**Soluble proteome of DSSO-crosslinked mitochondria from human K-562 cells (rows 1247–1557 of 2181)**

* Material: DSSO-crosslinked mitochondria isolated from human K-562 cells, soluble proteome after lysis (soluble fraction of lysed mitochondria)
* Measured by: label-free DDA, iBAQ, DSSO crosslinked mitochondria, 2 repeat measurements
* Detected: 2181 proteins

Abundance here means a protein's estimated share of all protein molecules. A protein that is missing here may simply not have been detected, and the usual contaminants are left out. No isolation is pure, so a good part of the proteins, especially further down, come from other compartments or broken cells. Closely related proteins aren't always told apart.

1247. PPT2 — 22 ppm
1248. GNB4 — 22 ppm
1249. RHOT2 — 22 ppm
1250. CIB1 — 22 ppm
1251. ARMC10 — 22 ppm
1252. YME1L1 — 22 ppm
1253. FABP5 — 22 ppm
1254. RRBP1 — 22 ppm
1255. YWHAQ — 22 ppm
1256. RAP2C — 22 ppm
1257. COMTD1 — 22 ppm
1258. POLG2 — 22 ppm
1259. EMC3 — 22 ppm
1260. TMEM41B — 21 ppm
1261. UBXN4 — 21 ppm
1262. BTF3 — 21 ppm
1263. LGALS8 — 21 ppm
1264. RAB23 — 21 ppm
1265. C18orf32 — 21 ppm
1266. PIP4K2A — 21 ppm
1267. LPCAT1 — 21 ppm
1268. ABCB10 — 21 ppm
1269. BPNT1 — 21 ppm
1270. YES1 — 21 ppm
1271. GNAS — 21 ppm
1272. DHRS4/DHRS4L2 — 21 ppm
1273. TRMU — 21 ppm
1274. COQ6 — 21 ppm
1275. STX4 — 21 ppm
1276. ATP6V0A1 — 21 ppm
1277. SRP9 — 21 ppm
1278. EIF4A3 — 21 ppm
1279. TARS1 — 21 ppm
1280. SSRP1 — 21 ppm
1281. CLPTM1L — 21 ppm
1282. BET1L — 21 ppm
1283. PROS1 — 21 ppm
1284. RAB5B — 20 ppm
1285. PDK1 — 20 ppm
1286. PGD — 20 ppm
1287. SPTAN1 — 20 ppm
1288. ALYREF — 20 ppm
1289. GPI — 20 ppm
1290. RAB29 — 20 ppm
1291. AGPAT5 — 20 ppm
1292. TUBB6 — 20 ppm
1293. PIGS — 20 ppm
1294. GOLGB1 — 20 ppm
1295. VMA12 — 20 ppm
1296. RTN3 — 20 ppm
1297. SRSF7 — 20 ppm
1298. CKMT1A — 20 ppm
1299. ADAM10 — 19 ppm
1300. SLC43A3 — 19 ppm
1301. ALG1 — 19 ppm
1302. YKT6 — 19 ppm
1303. AUH — 19 ppm
1304. SUMF1 — 19 ppm
1305. ITGA5 — 19 ppm
1306. PDCD10 — 19 ppm
1307. RTN4 — 19 ppm
1308. RMDN3 — 19 ppm
1309. SLC38A5 — 19 ppm
1310. SCPEP1 — 18 ppm
1311. ACTR3 — 18 ppm
1312. PFDN2 — 18 ppm
1313. YIPF6 — 18 ppm
1314. SET/SETSIP — 18 ppm
1315. SPTLC2 — 18 ppm
1316. MAPRE1 — 18 ppm
1317. TMEM263 — 18 ppm
1318. GBA1 — 18 ppm
1319. DNAJA1 — 18 ppm
1320. TMED3 — 18 ppm
1321. COA7 — 18 ppm
1322. MIA3 — 18 ppm
1323. SPCS1 — 18 ppm
1324. AAAS — 18 ppm
1325. SORT1 — 18 ppm
1326. APRT — 18 ppm
1327. CKB — 18 ppm
1328. TIMMDC1 — 18 ppm
1329. SYVN1 — 18 ppm
1330. ATAD3B — 18 ppm
1331. ENDOG — 18 ppm
1332. GDI2 — 18 ppm
1333. SEPTIN6 — 18 ppm
1334. FUS — 18 ppm
1335. GALC — 18 ppm
1336. MGAT2 — 17 ppm
1337. PPP2R1A — 17 ppm
1338. B4GALT1 — 17 ppm
1339. MPV17 — 17 ppm
1340. TMEM126A — 17 ppm
1341. VTI1B — 17 ppm
1342. DSG2 — 17 ppm
1343. RNASET2 — 17 ppm
1344. CLPB — 17 ppm
1345. TRA2B — 17 ppm
1346. FLNA — 17 ppm
1347. PPP2CA/PPP2CB — 17 ppm
1348. RTN1 — 17 ppm
1349. RPS29 — 17 ppm
1350. B4GALT3 — 17 ppm
1351. PRKACA/PRKACB — 16 ppm
1352. PABPC4 — 16 ppm
1353. NT5DC3 — 16 ppm
1354. G3BP1 — 16 ppm
1355. NBAS — 16 ppm
1356. ABCC10 — 16 ppm
1357. MRM2 — 16 ppm
1358. RCE1 — 16 ppm
1359. CD55 — 16 ppm
1360. PSMA6 — 16 ppm
1361. BCS1L — 16 ppm
1362. UQCC6 — 16 ppm
1363. IMPDH2 — 16 ppm
1364. SPARC — 16 ppm
1365. LAMTOR3 — 16 ppm
1366. BAIAP2 — 16 ppm
1367. GTPBP6 — 16 ppm
1368. AFG1L — 16 ppm
1369. CYBA — 16 ppm
1370. LSR — 16 ppm
1371. SLC25A33 — 16 ppm
1372. D2HGDH — 16 ppm
1373. SLC27A2 — 16 ppm
1374. COCH — 16 ppm
1375. COQ3 — 16 ppm
1376. EPRS1 — 16 ppm
1377. HNRNPA0 — 16 ppm
1378. MTO1 — 16 ppm
1379. AIDA — 16 ppm
1380. PTP4A2 — 16 ppm
1381. ARMCX3 — 16 ppm
1382. ECHDC3 — 16 ppm
1383. STXBP2 — 16 ppm
1384. BCAP29 — 16 ppm
1385. TPT1 — 15 ppm
1386. CHMP6 — 15 ppm
1387. ILF2 — 15 ppm
1388. TMED1 — 15 ppm
1389. ESYT2 — 15 ppm
1390. LGALS1 — 15 ppm
1391. NME1 — 15 ppm
1392. EIF3I — 15 ppm
1393. TRMT112 — 15 ppm
1394. SCARB1 — 15 ppm
1395. IKBIP — 15 ppm
1396. LDAH — 15 ppm
1397. TUBB2A/TUBB2B — 15 ppm
1398. LSS — 15 ppm
1399. GRB2 — 15 ppm
1400. PKMYT1 — 15 ppm
1401. PIGG — 15 ppm
1402. IARS1 — 15 ppm
1403. SEC13 — 15 ppm
1404. RAB13 — 15 ppm
1405. BCL2L1 — 15 ppm
1406. NHLRC3 — 15 ppm
1407. PSMB1 — 14 ppm
1408. ABCB6 — 14 ppm
1409. POFUT2 — 14 ppm
1410. FASTKD1 — 14 ppm
1411. SLC25A12 — 14 ppm
1412. CYB5R1 — 14 ppm
1413. GUF1 — 14 ppm
1414. DHODH — 14 ppm
1415. GNAQ — 14 ppm
1416. ALKBH7 — 14 ppm
1417. VPS29 — 14 ppm
1418. ARPC5L — 14 ppm
1419. ARPC1B — 14 ppm
1420. SNRPD2 — 14 ppm
1421. MAP4K4 — 14 ppm
1422. TRIT1 — 14 ppm
1423. RAB18 — 14 ppm
1424. TMEM165 — 14 ppm
1425. EMC7 — 14 ppm
1426. HINT1 — 14 ppm
1427. TALDO1 — 14 ppm
1428. ILVBL — 14 ppm
1429. CAP1 — 14 ppm
1430. FTH1 — 14 ppm
1431. SRSF2 — 14 ppm
1432. CMC2 — 14 ppm
1433. ATP2B4 — 14 ppm
1434. TMEM38B — 14 ppm
1435. NUDC — 14 ppm
1436. MARCHF5 — 14 ppm
1437. FAM234A — 13 ppm
1438. TUBA1A/TUBA3D/TUBA3C/… — 13 ppm
1439. CAPZA1 — 13 ppm
1440. DMAC2 — 13 ppm
1441. CLCN7 — 13 ppm
1442. ABHD12 — 13 ppm
1443. PSMA3 — 13 ppm
1444. S100A10 — 13 ppm
1445. KRAS — 13 ppm
1446. ERLEC1 — 13 ppm
1447. SFXN2 — 13 ppm
1448. WARS1 — 13 ppm
1449. DARS1 — 13 ppm
1450. EIF6 — 13 ppm
1451. FDX2 — 13 ppm
1452. MAN2B1 — 13 ppm
1453. STX18 — 13 ppm
1454. SIAE — 13 ppm
1455. CNN2 — 13 ppm
1456. LEMD2 — 13 ppm
1457. TAMM41 — 13 ppm
1458. EPS15 — 13 ppm
1459. FAM241B — 13 ppm
1460. SLC29A1 — 13 ppm
1461. EHD4 — 13 ppm
1462. NDUFB6 — 13 ppm
1463. XRCC5 — 13 ppm
1464. MAN1A1 — 13 ppm
1465. SCRIB — 13 ppm
1466. USE1 — 12 ppm
1467. RAB6B — 12 ppm
1468. UFSP2 — 12 ppm
1469. NPEPPS — 12 ppm
1470. CHMP1A — 12 ppm
1471. RDX — 12 ppm
1472. PPP1CC — 12 ppm
1473. RAB24 — 12 ppm
1474. NME3 — 12 ppm
1475. CMPK1 — 12 ppm
1476. CHMP1B — 12 ppm
1477. LCP1 — 12 ppm
1478. STX12 — 12 ppm
1479. BCKDK — 12 ppm
1480. TMEM11 — 12 ppm
1481. DDX39B — 12 ppm
1482. TRMT61B — 12 ppm
1483. SLC2A1 — 12 ppm
1484. DOLPP1 — 12 ppm
1485. CDS2 — 12 ppm
1486. DNM2 — 12 ppm
1487. THNSL1 — 12 ppm
1488. FCGR2A/FCGR2C — 12 ppm
1489. U2AF1 — 12 ppm
1490. MGAT1 — 12 ppm
1491. CCDC69 — 12 ppm
1492. DNAJB12 — 12 ppm
1493. IPO5 — 11 ppm
1494. UMPS — 11 ppm
1495. AARS1 — 11 ppm
1496. JUP — 11 ppm
1497. MPZL1 — 11 ppm
1498. AGFG1 — 11 ppm
1499. CANT1 — 11 ppm
1500. NUTF2 — 11 ppm
1501. CDK5RAP3 — 11 ppm
1502. DDX5 — 11 ppm
1503. DNAJA2 — 11 ppm
1504. SLC39A7 — 11 ppm
1505. EIF2S3/EIF2S3B — 11 ppm
1506. ELMOD2 — 11 ppm
1507. ATIC — 11 ppm
1508. HSDL1 — 11 ppm
1509. ITM2A — 11 ppm
1510. ATP13A2 — 11 ppm
1511. ACTR1A/ACTR1B — 11 ppm
1512. TIMM29 — 11 ppm
1513. ATP6V1D — 11 ppm
1514. ETF1 — 11 ppm
1515. ACSL1 — 11 ppm
1516. MTFP1 — 11 ppm
1517. ITPA — 11 ppm
1518. BBC3 — 11 ppm
1519. HSPA2 — 11 ppm
1520. DYSF — 11 ppm
1521. NHERF2 — 11 ppm
1522. SQLE — 11 ppm
1523. CYP20A1 — 10 ppm
1524. MOV10 — 10 ppm
1525. CYBC1 — 10 ppm
1526. NUS1 — 10 ppm
1527. KPNB1 — 10 ppm
1528. SRP68 — 10 ppm
1529. VARS2 — 10 ppm
1530. MCTS1/MCTS2 — 10 ppm
1531. NSUN2 — 10 ppm
1532. SLC19A1 — 10 ppm
1533. OSBP — 10 ppm
1534. NDUFAF1 — 10 ppm
1535. SCAMP2 — 10 ppm
1536. HAX1 — 10 ppm
1537. YIF1A — 10 ppm
1538. MYO1C — 10 ppm
1539. APOO — 10 ppm
1540. ATP23 — 9.9 ppm
1541. YARS1 — 9.9 ppm
1542. HUWE1 — 9.8 ppm
1543. GALNT5 — 9.8 ppm
1544. RAP2B — 9.8 ppm
1545. ECSIT — 9.8 ppm
1546. STK26 — 9.8 ppm
1547. BTK — 9.8 ppm
1548. TKT — 9.7 ppm
1549. CLIC2 — 9.7 ppm
1550. RUSF1 — 9.7 ppm
1551. MRTO4 — 9.6 ppm
1552. UGT8 — 9.6 ppm
1553. VPS35 — 9.6 ppm
1554. ETFDH — 9.5 ppm
1555. MBLAC2 — 9.4 ppm
1556. PRKAR2B — 9.4 ppm
1557. CHMP2A — 9.3 ppm